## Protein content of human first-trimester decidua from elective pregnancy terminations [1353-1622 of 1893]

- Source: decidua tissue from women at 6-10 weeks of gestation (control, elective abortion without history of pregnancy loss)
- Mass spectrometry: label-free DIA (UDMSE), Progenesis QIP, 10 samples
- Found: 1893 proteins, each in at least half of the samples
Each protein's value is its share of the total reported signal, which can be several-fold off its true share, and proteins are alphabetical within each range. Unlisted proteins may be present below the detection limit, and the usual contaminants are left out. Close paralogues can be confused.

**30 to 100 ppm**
- ACADM [P11310]
- ACAP2 [Q15057]
- ACOT7 [O00154]
- ACSL1 [P33121]
- ADAM10 [O14672]
- AGK [Q53H12]
- AGT [P01019]
- AIMP2 [Q13155]
- ALDH1A3 [P47895]
- ALDH4A1 [P30038]
- ALDH6A1 [Q02252]
- AMOT [Q4VCS5]
- AMOTL2 [Q9Y2J4]
- ANKMY1 [Q9P2S6]
- ANP32A/ANP32CP [P39687]
- APCS [P02743]
- ARHGEF11 [O15085]
- ARHGEF2 [Q92974]
- ARL3 [P36405]
- ASPN [Q9BXN1]
- ATP5F1D [P30049]
- ATP5PD [O75947]
- BCAP31 [P51572]
- BIN1 [O00499]
- BZW1 [Q7L1Q6]
- C1QB [P02746]
- C1QC [P02747]
- C4B [P0C0L5]
- C7 [P10643]
- CA3 [P07451]
- CAPS [Q13938]
- CBX1 [P83916]
- CBX3 [Q13185]
- CCDC186 [Q7Z3E2]
- CCDC47 [Q96A33]
- CD5L [O43866]
- CDH24 [Q86UP0]
- CEP128 [Q6ZU80]
- CES1 [P23141]
- CFD [P00746]
- CHD1 [O14646]
- CKMT1A [P12532]
- CLASP1 [Q7Z460]
- CLIC3 [O95833]
- CLPB [Q9H078]
- CLTA [P09496]
- CNGA3 [Q16281]
- COX6B1 [P14854]
- CPM [P14384]
- CRKL [P46109]
- CYFIP1 [Q7L576]
- DBNL [Q9UJU6]
- DCPS [Q96C86]
- DDT/DDTL [P30046]
- DDX46 [Q7L014]
- DNAAF1 [Q8NEP3]
- DNAJB11 [Q9UBS4]
- DPYS [Q14117]
- EIF4A1 [P60842]
- EIF4E [P06730]
- EPS8 [Q12929]
- ERMP1 [Q7Z2K6]
- EWSR1 [Q01844]
- GDA [Q9Y2T3]
- GDF15 [Q99988]
- GLB1 [P16278]
- GLYATL1B [A0A0U1RQE8]
- GPD2 [P43304]
- GRHPR [Q9UBQ7]
- H2AX [P16104]
- H2BC1/H2BK1 [Q96A08]
- H3C15 [Q71DI3]
- HEATR5A [Q86XA9]
- HGS [O14964]
- HIP1R [O75146]
- IFIH1 [Q9BYX4]
- IGFBP3 [P17936]
- IGHV3-30/IGHV3-30-5/IGHV3-23 [P01768]
- IGKV1-39/IGKV1D-39/IGKV1-27/… [P01597]
- IGLV3-21/IGLV3-9/IGLV3-12 [P80748]
- IRF7 [Q92985]
- KHDRBS3 [O75525]
- LAMP2 [P13473]
- LARS1 [Q9P2J5]
- LBP [P18428]
- LBX2 [Q6XYB7]
- LCT [P09848]
- LINC00614 [P0C842]
- LMCD1 [Q9NZU5]
- LRRC47 [Q8N1G4]
- LRSAM1 [Q6UWE0]
- LTBP4 [Q8N2S1]
- MAP3K15 [Q6ZN16]
- MAP3K9 [P80192]
- MCF2 [P10911]
- MCU [Q8NE86]
- ME2 [P23368]
- MFGE8 [Q08431]
- MIPOL1 [Q8TD10]
- MTUS2 [Q5JR59]
- MYDGF [Q969H8]
- NAPA [P54920]
- NASP [P49321]
- NFIC/NFIA/NFIB/… [P08651]
- NSFL1C [Q9UNZ2]
- OAT [P04181]
- ODAD4 [Q96NG3]
- OLA1 [Q9NTK5]
- OMD [Q99983]
- ORM2 [P19652]
- OXSR1 [O95747]
- P4HA1 [P13674]
- PABPC3 [Q9H361]
- PATJ [Q8NI35]
- PCDH7 [O60245]
- PCLAF [Q15004]
- PCP4L1 [A6NKN8]
- PDAP1 [Q13442]
- PDLIM5 [Q96HC4]
- PFKM [P08237]
- PHACTR2 [O75167]
- PIK3CD-AS1 [Q5SR53]
- PIMREG [Q9BSJ6]
- PMS1 [P54277]
- PPA2 [Q9H2U2]
- PPP1R12B [O60237]
- PRPS2/PRPS1L1 [P11908]
- PSD4 [Q8NDX1]
- PSG11 [Q9UQ72]
- PSMA2 [P25787]
- PSMA3 [P25788]
- PSMA4 [P25789]
- PSMB4 [P28070]
- PTPRC [P08575]
- PYM1 [Q9BRP8]
- QKI [Q96PU8]
- RAB18 [Q9NP72]
- RAB35 [Q15286]
- RAB3GAP2 [Q9H2M9]
- RCN3 [Q96D15]
- RDH11 [Q8TC12]
- REEP5 [Q00765]
- RGS2 [P41220]
- RHBDF2 [Q6PJF5]
- RILPL1 [Q5EBL4]
- RPA4 [Q13156]
- RPL34 [P49207]
- RPL35A [P18077]
- RPRD1B [Q9NQG5]
- RPS24 [P62847]
- RPS27 [P42677]
- RPS27L [Q71UM5]
- RPS4Y1 [P22090]
- SAR1A [Q9NR31]
- SEC23B [Q15437]
- SEMA6D [Q8NFY4]
- SEPTIN5 [Q99719]
- SEPTIN8 [Q92599]
- SERPINB9 [P50453]
- SFXN1 [Q9H9B4]
- SGCB [Q16585]
- SH2B2 [O14492]
- SHBG [P04278]
- SLC25A1 [P53007]
- SNRPD1 [P62314]
- SOD3 [P08294]
- STAT3 [P40763]
- STRAP [Q9Y3F4]
- SURF4 [O15260]
- SVIL [O95425]
- TAF1C [Q15572]
- TAP2 [Q03519]
- TBC1D2 [Q9BYX2]
- TEFM [Q96QE5]
- TEX11 [Q8IYF3]
- TFPI2 [P48307]
- THOC7 [Q6I9Y2]
- TMED4 [Q7Z7H5]
- TMPO [P42166]
- TNPO1 [Q92973]
- TRBV27 [A0A0K0K1C4]
- TRIM72 [Q6ZMU5]
- TSR1 [Q2NL82]
- TUBA1C [Q9BQE3]
- UBA7 [P41226]
- UBE2D2/UBE2D3 [P62837]
- UBXN10 [Q96LJ8]
- YBX2 [Q9Y2T7]

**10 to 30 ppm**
- ABCB6 [Q9NP58]
- ACADSB [P45954]
- ADCY8 [P40145]
- AK1 [P00568]
- ANP32B [Q92688]
- AP1B1 [Q10567]
- APOBEC2 [Q9Y235]
- ATG14 [Q6ZNE5]
- ATP2A1 [O14983]
- ATP6V1G1 [O75348]
- C4A [P0C0L4]
- CCDC136 [Q96JN2]
- CD14 [P08571]
- CD163 [Q86VB7]
- CLTB [P09497]
- CNN1 [P51911]
- CST3 [P01034]
- CTSL/CTSK/CTSL3P [P07711]
- CYC1 [P08574]
- DAB2 [P98082]
- DDX6 [P26196]
- DHRS7 [Q9Y394]
- DNAJA2 [O60884]
- DNAJB1 [P25685]
- EMD [P50402]
- ENG [P17813]
- EVL [Q9UI08]
- FCGRT [P55899]
- FKBP11 [Q9NYL4]
- FMOD [Q06828]
- GATAD2B [Q8WXI9]
- GDF3 [Q9NR23]
- GLIPR2 [Q9H4G4]
- GNB1 [P62873]
- GNB3 [P16520]
- HLA-F [P30511]
- HS1BP3 [Q53T59]
- MAP7D1 [Q3KQU3]
- MLKL [Q8NB16]
- MME [P08473]
- MMRN1 [Q13201]
- MTBP [Q96DY7]
- MYADM [Q96S97]
- MYCBPAP [Q8TBZ2]
- NCF2 [P19878]
- NDRG1 [Q92597]
- NDUFAB1 [O14561]
- NLRP9 [Q7RTR0]
- NME8 [Q8N427]
- ORM1 [P02763]
- P3H3 [Q8IVL6]
- P4HA2 [O15460]
- PALM2AKAP2 [Q9Y2D5]
- PDLIM7 [Q9NR12]
- PHF19 [Q5T6S3]
- PLCD1 [P51178]
- PLPP3 [O14495]
- POTEJ [P0CG39]
- PTMS [P20962]
- RAB1A [P62820]
- RAB30 [Q15771]
- RAB33B [Q9H082]
- RNF40 [O75150]
- RPA3 [P35244]
- S100A1 [P23297]
- SAE1 [Q9UBE0]
- SERPINB5 [P36952]
- SLC2A14 [Q8TDB8]
- SLC2A3 [P11169]
- SMU1 [Q2TAY7]
- SNRPD2 [P62316]
- STARD3 [Q14849]
- STOML2 [Q9UJZ1]
- TBC1D1 [Q86TI0]
- TECR [Q9NZ01]
- TIMP2 [P16035]
- TMEM131L [A2VDJ0]
- TNC [P24821]
- TUBAL3 [A6NHL2]
- TUBB3 [Q13509]
- ULK4 [Q96C45]
- YBX3 [P16989]